**lola, Longitudinals lacking protein, isoforms F/I/K/T, Drosophila melanogaster**

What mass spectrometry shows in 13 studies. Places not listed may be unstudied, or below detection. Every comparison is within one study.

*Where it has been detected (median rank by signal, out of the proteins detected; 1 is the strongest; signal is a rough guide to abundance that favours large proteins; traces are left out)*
• head | no. 2000 of 5300 (3 studies, 1900 to 2800)
• preblastoderm embryo extract | no. 1400 of 2500 (1 study)
• prepupa | no. 2800 of 6900 (1 study)
• S2R+ cells | no. 2800 of 4200 (1 study)

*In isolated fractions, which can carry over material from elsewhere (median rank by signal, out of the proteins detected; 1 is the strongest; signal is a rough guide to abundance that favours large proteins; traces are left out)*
• embryo, nucleus | no. 200 of 3600 (1 study)
• Kc167 cells, nucleus | no. 400 of 3600 (1 study)
• embryo, nuclear matrix | no. 290 of 1300 (1 study)

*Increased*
• Fl(2)d knockdown vs lacZ control knockdown [Drosophila S2R+ cells]: 1.8× (n=4)

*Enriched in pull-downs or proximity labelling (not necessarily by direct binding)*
• FLAG-HA-dSetDB1 pull-down vs control pull-down [anti-FLAG pull-downs from nuclear extracts of Drosophila melanogaster early embryos]: 2.3× (n=3)
• meta-loop anchor L34_A39 DNA vs control DNA pull-down [DNA pull-downs of in vitro assembled chromatin from Drosophila melanogaster embryo extract incubated with adult head nuclear extract]: 2.2× (n=3)
• anti-dCoREST pull-down vs IgG control [anti-dCoREST pull-downs from nuclear extracts of Drosophila melanogaster S2 cells]: 20× (n=4)
• hangover-FLAG anti-FLAG IP vs untagged control anti-FLAG IP [nuclear extracts of Drosophila S2 cells]: 5.3× (n=3)
• hangover-GFP anti-GFP IP vs untagged control anti-GFP IP [nuclear extracts of Drosophila S2 cells]: 7× (n=3)